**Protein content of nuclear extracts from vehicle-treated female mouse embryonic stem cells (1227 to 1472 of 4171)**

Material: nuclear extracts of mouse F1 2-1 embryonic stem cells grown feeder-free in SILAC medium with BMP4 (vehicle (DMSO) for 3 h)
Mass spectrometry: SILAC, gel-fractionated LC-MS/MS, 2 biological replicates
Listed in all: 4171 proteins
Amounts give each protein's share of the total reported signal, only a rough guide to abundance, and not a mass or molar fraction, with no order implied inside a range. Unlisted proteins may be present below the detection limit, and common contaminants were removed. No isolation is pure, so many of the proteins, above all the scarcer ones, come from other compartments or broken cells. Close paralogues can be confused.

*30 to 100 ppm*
Gene	Protein	Known location
Aatf	Protein AATF	nucleus and nucleolus
Abcb6	ATP-binding cassette sub-family B member 6	cell membrane and mitochondrion
Abracl	Costars family protein ABRACL	
Acads	Short-chain specific acyl-CoA dehydrogenase, mitochondrial	mitochondrion
Acot1/Acot2	Acyl-coenzyme A thioesterase 1	cytoplasm and cytosol
Acsf2	Medium-chain acyl-CoA ligase ACSF2, mitochondrial	mitochondrion
Actr1b	Beta-centractin	cytoplasm and cytoskeleton
Adrm1	Proteasomal ubiquitin receptor ADRM1	cytoplasm and nucleus
Alad	Delta-aminolevulinic acid dehydratase	cytoplasm and cytosol
Aldh7a1	Alpha-aminoadipic semialdehyde dehydrogenase	cytoplasm and cytosol
Amt	Aminomethyltransferase, mitochondrial	mitochondrion
Anapc1	Anaphase-promoting complex subunit 1	
Ankhd1	Ankyrin repeat and KH domain containing 1	
Ap2m1	AP-2 complex subunit mu	cell membrane and membrane
Arl2	ADP-ribosylation factor-like protein 2	mitochondrion and cytoplasm
Arpc5l	Actin-related protein 2/3 complex subunit 5-like protein	cytoplasm and cytoskeleton
Atp5po	ATP synthase peripheral stalk subunit OSCP, mitochondrial	mitochondrion
Atp6v1f	V-type proton ATPase subunit F	cytoplasmic vesicle and secretory vesicle
Atp6v1g1	V-type proton ATPase subunit G 1	apical cell membrane
Atxn2l	Ataxin-2-like protein	membrane and cytoplasm
Baz1a	Bromodomain adjacent to zinc finger domain protein 1A	nucleus
Bid	BH3-interacting domain death agonist	cytoplasm and mitochondrion
Blvrb	Flavin reductase (NADPH)	cytoplasm
Brix1	Ribosome biogenesis protein BRX1 homolog	nucleus and nucleolus
Bud31	Protein BUD31 homolog	nucleus
Cab39	Calcium-binding protein 39	cytoplasm
Carm1	Histone-arginine methyltransferase CARM1	nucleus and cytoplasm
Casp3	Caspase-3	cytoplasm
Castor1	Cytosolic arginine sensor for mTORC1 subunit 1	cytoplasm and cytosol
Cbs	Cystathionine beta-synthase	cytoplasm and nucleus
Ccna2	Cyclin-A2	nucleus and cytoplasm
Ccnh	Cyclin-H	nucleus
Cdh1	Cadherin-1	cell junction and adherens junction
Cdk11b	Cyclin-dependent kinase 11B	
Cecr2	Chromatin remodeling regulator CECR2	nucleus
Cggbp1	CGG triplet repeat-binding protein 1	nucleus
Chd8	Chromodomain-helicase-DNA-binding protein 8	nucleus
Chmp4c	Charged multivesicular body protein 4c	cytoplasm and cytosol
Chtop	Chromatin target of PRMT1 protein	nucleus and nucleolus
Clpp	ATP-dependent Clp protease proteolytic subunit, mitochondrial	mitochondrion
Cmpk1	UMP-CMP kinase	nucleus and cytoplasm
Cmss1	Protein CMSS1	
Cntrl	Centriolin	cytoplasm and cytoskeleton
Copg2	Coatomer subunit gamma-2	cytoplasm and cytosol
Cops5	COP9 signalosome complex subunit 5	cytoplasm and cytosol
Coro1b	Coronin-1B	cytoplasm and cytoskeleton
Cotl1	Coactosin-like protein	cytoplasm and cytoskeleton
Cttn	Src substrate cortactin	cytoplasm and cytoskeleton
Dcps	m7GpppX diphosphatase	cytoplasm and nucleus
Ddx3y	ATP-dependent RNA helicase DDX3Y	cytoplasm and nucleus
Dera	Deoxyribose-phosphate aldolase	cytoplasm and cytoplasmic granule
Dhx29	ATP-dependent RNA helicase DHX29	cytoplasm
Dhx30	ATP-dependent RNA helicase DHX30	cytoplasm and mitochondrion
Dhx37	DEAH (Asp-Glu-Ala-His) box polypeptide 37	
Dnajc17	DnaJ homolog subfamily C member 17	cytoplasm and nucleus
Dock7	Dedicator of cytokinesis protein 7	cell projection and axon
Dync1i2	Cytoplasmic dynein 1 intermediate chain 2	cytoplasm and cytoskeleton
Eefsec	Selenocysteine-specific elongation factor	cytoplasm and nucleus
Eif1a	Eukaryotic translation initiation factor 1A	cytoplasm
Eif2b3	Translation initiation factor eIF2B subunit gamma	
Eif2b5	Translation initiation factor eIF2B subunit epsilon	cytoplasm and cytosol
Eif2d	Eukaryotic translation initiation factor 2D	cytoplasm
Elac2	Zinc phosphodiesterase ELAC protein 2	mitochondrion and nucleus
Elp3	Elongator complex protein 3	cytoplasm and nucleus
Emg1	Ribosomal RNA small subunit methyltransferase NEP1	nucleus and nucleolus
Enoph1	Enolase-phosphatase E1	cytoplasm and nucleus
Ep400	E1A-binding protein p400	nucleus
Eps8	Epidermal growth factor receptor kinase substrate 8	cytoplasm and cell cortex
Espl1	Separin	cytoplasm and nucleus
Exosc3	Exosome complex component RRP40	cytoplasm and nucleus
Exosc5	Exosome complex component RRP46	nucleus and nucleolus
Exosc7	Exosome complex exonuclease RRP42	nucleus and nucleolus
Fabp5	Fatty acid-binding protein 5	cytoplasm and nucleus
Faf1	FAS-associated factor 1	nucleus
Fam98b	Protein FAM98B	nucleus and cytoplasm
Fancd2	Fanconi anemia group D2 protein homolog	nucleus
Fau	Ubiquitin-like FUBI-ribosomal protein eS30 fusion protein	nucleus and cytoplasm
Fbxo22	F-box only protein 22	cytoplasm and myofibril
Fkbp1a	Peptidyl-prolyl cis-trans isomerase FKBP1A	cytoplasm and cytosol
Fkbp5	Peptidyl-prolyl cis-trans isomerase FKBP5	cytoplasm and nucleus
Fkbp9	Peptidyl-prolyl cis-trans isomerase FKBP9	endoplasmic reticulum
Fnta	Protein farnesyltransferase/geranylgeranyltransferase type-1 subunit alpha	
Gaa	Lysosomal alpha-glucosidase	lysosome
Get4	Golgi to ER traffic protein 4 homolog	cytoplasm and cytosol
Gps1	COP9 signalosome complex subunit 1	cytoplasm and nucleus
Grhpr	Glyoxylate reductase/hydroxypyruvate reductase	
Gstm2	Glutathione S-transferase Mu 2	cytoplasm
Gsto1	Glutathione S-transferase omega-1	cytoplasm and cytosol
Gstz1	Maleylacetoacetate isomerase	cytoplasm
Gtf2e2	General transcription factor IIE subunit 2	nucleus
Gtf2f2	General transcription factor IIF subunit 2	nucleus
Gtf2h4	General transcription factor IIH subunit 4	nucleus
Gtf3c4	General transcription factor 3C polypeptide 4	nucleus
H1f10	H1 histone family, member X	
Hdac2	Histone deacetylase 2	nucleus and cytoplasm
Hebp1	Heme-binding protein 1	cytoplasm
Hectd1	E3 ubiquitin-protein ligase HECTD1	
Hmbs	Porphobilinogen deaminase	cytoplasm and cytosol
Hnrnpul2	Heterogeneous nuclear ribonucleoprotein U-like protein 2	nucleus
Hspa14	Heat shock 70 kDa protein 14	cytoplasm and cytosol
Idh3g	Isocitrate dehydrogenase [NAD] subunit gamma 1, mitochondrial	mitochondrion
Igbp1	Immunoglobulin-binding protein 1	cytoplasm
Ik	Protein Red	nucleus and nucleoplasm
Impa1	Inositol monophosphatase 1	cytoplasm
Impa2	Inositol monophosphatase 2	cytoplasm
Impact	Protein IMPACT	cytoplasm
Ints2	Integrator complex subunit 2	nucleus and cytoplasm
Irf2bpl	Probable E3 ubiquitin-protein ligase IRF2BPL	nucleus
Isoc1	Isochorismatase domain-containing protein 1	
Iws1	Protein IWS1 homolog	nucleus
Jarid2	Protein Jumonji	nucleus
Kif18b	Kinesin-like protein KIF18B	nucleus and cytoplasm
Kmt2b	Histone-lysine N-methyltransferase 2B	nucleus
Lig3	DNA ligase 3	nucleus
Llgl2	LLGL scribble cell polarity complex component 2	cytoplasm
Lmnb1	Lamin-B1	nucleus
Lsm12	Protein LSM12	cytoplasm
Lsm5	U6 snRNA-associated Sm-like protein LSm5	nucleus
Mad2l1	Mitotic spindle assembly checkpoint protein MAD2A	nucleus and chromosome
Map2k1	Dual specificity mitogen-activated protein kinase kinase 1	cytoplasm and cytoskeleton
Metap1	Methionine aminopeptidase 1	cytoplasm
Mga	MAX gene-associated protein	nucleus
Mpst	3-mercaptopyruvate sulfurtransferase	cytoplasm and mitochondrion
Mta2	Metastasis-associated protein MTA2	nucleus
Mvp	Major vault protein	cytoplasm and nucleus
Myg1	MYG1 exonuclease	nucleus and nucleoplasm
Myo1b	Unconventional myosin-Ib	
Naa20	N-alpha-acetyltransferase 20	cytoplasm and nucleus
Naga	Alpha-N-acetylgalactosaminidase	lysosome
Ncaph	Condensin complex subunit 2	nucleus and cytoplasm
Ngdn	Neuroguidin	nucleus and nucleolus
Niban2	Protein Niban 2	cytoplasm and cytosol
Nif3l1	NIF3-like protein 1	cytoplasm and nucleus
Nipbl	Nipped-B-like protein	nucleus and chromosome
Nln	Neurolysin, mitochondrial	mitochondrion and cytoplasm
Noc2l	Nucleolar complex protein 2 homolog	nucleus and nucleoplasm
Nop16	Nucleolar protein 16	nucleus and nucleolus
Npl	N-acetylneuraminate lyase	cytoplasm
Nploc4	Nuclear protein localization protein 4 homolog	cytoplasm and cytosol
Nras	GTPase NRas	cell membrane and Golgi
Nsd1	Histone-lysine N-methyltransferase, H3 lysine-36 specific	nucleus and chromosome
Nt5c	5'(3')-deoxyribonucleotidase, cytosolic type	cytoplasm
Nub1	NEDD8 ultimate buster 1	nucleus
Nup88	Nuclear pore complex protein Nup88	nucleus and nuclear pore complex
Ogdh	2-oxoglutarate dehydrogenase complex component E1	mitochondrion and nucleus
Pcmt1	Protein-L-isoaspartate(D-aspartate) O-methyltransferase	cytoplasm and cytosol
Pdcd6ip	Programmed cell death 6-interacting protein	cytoplasm and cytosol
Pdia5	Protein disulfide-isomerase A5	endoplasmic reticulum
Pdk3	[Pyruvate dehydrogenase (acetyl-transferring)] kinase isozyme 3, mitochondrial	mitochondrion
Pdlim1	PDZ and LIM domain protein 1	cytoplasm and cytoskeleton
Pef1	Peflin	cytoplasm and endoplasmic reticulum
Peg10	Retrotransposon-derived protein PEG10	extracellular vesicle membrane and cytoplasm
Pes1	Pescadillo homolog	nucleus and nucleolus
Pgp	Glycerol-3-phosphate phosphatase	
Picalm	Phosphatidylinositol-binding clathrin assembly protein	cell membrane and membrane
Pole	DNA polymerase epsilon catalytic subunit A	nucleus
Polr1e	DNA-directed RNA polymerase I subunit RPA49	nucleus and nucleolus
Polr2c	DNA-directed RNA polymerase II subunit RPB3	nucleus
Polr2d	DNA-directed RNA polymerase II subunit RPB4	nucleus
Ppic	Peptidyl-prolyl cis-trans isomerase C	cytoplasm
Ppif	Peptidyl-prolyl cis-trans isomerase F, mitochondrial	mitochondrion
Ppig	Peptidyl-prolyl cis-trans isomerase G	nucleus
Ppp1r10	Serine/threonine-protein phosphatase 1 regulatory subunit 10	nucleus and chromosome
Ppp1r8	Nuclear inhibitor of protein phosphatase 1	nucleus
Ppp2r5d	Serine/threonine-protein phosphatase 2A 56 kDa regulatory subunit	
Ppp4c	Serine/threonine-protein phosphatase 4 catalytic subunit	cytoplasm and nucleus
Ppwd1	Peptidylprolyl isomerase domain and WD repeat-containing protein 1	nucleus
Prc1	Protein regulator of cytokinesis 1	nucleus and cytoplasm
Prim2	DNA primase large subunit	
Prkdc	DNA-dependent protein kinase catalytic subunit	nucleus and nucleolus
Prpf31	U4/U6 small nuclear ribonucleoprotein Prp31	nucleus and cajal body
Prpf38b	Pre-mRNA-splicing factor 38B	nucleus
Psmg1	Proteasome assembly chaperone 1	cytoplasm and endoplasmic reticulum
Ptpa	Serine/threonine-protein phosphatase 2A activator	cytoplasm and nucleus
Ptpn23	Tyrosine-protein phosphatase non-receptor type 23	nucleus and cytoplasm
Qrich1	Transcriptional regulator QRICH1	nucleus and cytoplasm
Rab5a	Ras-related protein Rab-5A	cell membrane and early endosome membrane
Rab6a/Rab6b	Ras-related protein Rab-6A	Golgi and cytoplasmic vesicle
Rab9a	Ras-related protein Rab-9A	cell membrane and endoplasmic reticulum
Rabgap1	Rab GTPase-activating protein 1	cytoplasm and cytosol
Rap1b/Rap1a	Ras-related protein Rap-1b	cell membrane and cytoplasm
Rbpms	RNA-binding protein with multiple splicing	nucleus and cytoplasm
Rfc3	Replication factor C subunit 3	nucleus
Riox2	Ribosomal oxygenase 2	nucleus and nucleolus
Rnf2	E3 ubiquitin-protein ligase RING2	nucleus and cytoplasm
Rnh1	Ribonuclease inhibitor	cytoplasm and nucleus
Rpap1	RNA polymerase II-associated protein 1	nucleus
Rpe	Ribulose-phosphate 3-epimerase	
Rpl7l1	Large ribosomal subunit protein uL30-like 1	
Rpp14	Ribonuclease P protein subunit p14	nucleus and nucleolus
Rps29	Small ribosomal subunit protein uS14	cytoplasm and cytosol
S100a11	Protein S100-A11	cytoplasm and nucleus
Sbno1	Protein strawberry notch homolog 1	nucleus
Sdf2l1	Stromal cell-derived factor 2-like protein 1	endoplasmic reticulum
Septin11	Septin-11	cytoplasm and cytoskeleton
Sinhcaf	SIN3-HDAC complex-associated factor	nucleus
Slk	STE20-like serine/threonine-protein kinase	cytoplasm
Smndc1	Survival of motor neuron-related-splicing factor 30	nucleus and cajal body
Snx12	Sorting nexin-12	membrane
Snx2	Sorting nexin-2	early endosome membrane and cell projection
Snx5	Sorting nexin-5	endosome and early endosome
Son	Protein SON	nucleus
Sox2/Sox21/Sox1	Transcription factor SOX-2	nucleus and cytoplasm
Spout1	28S rRNA (uridine-N(3))-methyltransferase	cytoplasm and cytoskeleton
Srek1	Splicing regulatory glutamine/lysine-rich protein 1	nucleus
Srp14	Signal recognition particle 14 kDa protein	cytoplasm
Srp54	Signal recognition particle subunit SRP54	nucleus and cytoplasm
Srp72	Signal recognition particle subunit SRP72	
Srsf11	Serine and arginine-rich splicing factor 11	
Ssu72	RNA polymerase II subunit A C-terminal domain phosphatase SSU72	nucleus and cytoplasm
Suclg1	Succinate--CoA ligase [ADP/GDP-forming] subunit alpha, mitochondrial	mitochondrion
Taf15	TAF15 RNA polymerase II, TATA box binding protein (TBP)-associated factor	
Tbc1d15	TBC1 domain family member 15	cytoplasm
Tcl1a	T-cell leukemia/lymphoma protein 1A	cytoplasm and nucleus
Tet1	Methylcytosine dioxygenase TET1	nucleus and chromosome
Tfcp2l1	Transcription factor CP2-like protein 1	nucleus
Tial1	Nucleolysin TIAR	nucleus and cytoplasm
Timeless	Protein timeless homolog	nucleus and chromosome
Tjp1	Tight junction protein 1	cell membrane and cell junction
Tln2	Talin-2	cytoplasm and cell junction
Tpd52l2	Tumor protein D54	
Trim71	E3 ubiquitin-protein ligase TRIM71	cytoplasm and p-body
Trmt5	tRNA (guanine(37)-N(1))-methyltransferase	mitochondrion and nucleus
Tst	Thiosulfate sulfurtransferase	mitochondrion
Tubg1	Tubulin gamma-1 chain	cytoplasm and cytoskeleton
Tut1	Speckle targeted PIP5K1A-regulated poly(A) polymerase	nucleus and nucleolus
Twf2	Twinfilin-2	cytoplasm and cytoskeleton
Txndc12	Thioredoxin domain-containing protein 12	endoplasmic reticulum
Txndc17	Thioredoxin domain-containing protein 17	cytoplasm
Txndc5	Thioredoxin domain-containing protein 5	endoplasmic reticulum
Txnl4a	Thioredoxin-like protein 4A	nucleus
Tyms	Thymidylate synthase	nucleus and cytoplasm
Ube2c	Ubiquitin-conjugating enzyme E2 C	
Ube2s	Ubiquitin-conjugating enzyme E2 S	
Ubl4a	Ubiquitin-like protein 4A	cytoplasm and cytosol
Ugdh	UDP-glucose 6-dehydrogenase	
Uso1	General vesicular transport factor p115	cytoplasm and cytosol
Vps25	Vacuolar protein-sorting-associated protein 25	cytoplasm and endosome membrane
Vps26a	Vacuolar protein sorting-associated protein 26A	cytoplasm and endosome membrane
Washc5	WASH complex subunit 5	cytoplasm and cytosol
Wdhd1	WD repeat and HMG-box DNA-binding protein 1	nucleus and nucleoplasm
Wdr1	WD repeat-containing protein 1	cytoplasm and cytoskeleton
Wdr3	WD repeat-containing protein 3	nucleus and nucleolus
Wdr33	pre-mRNA 3' end processing protein WDR33	nucleus
Zc3h15	Zinc finger CCCH domain-containing protein 15	cytoplasm and nucleus
Znf106	Zinc finger protein 106	nucleus and nucleolus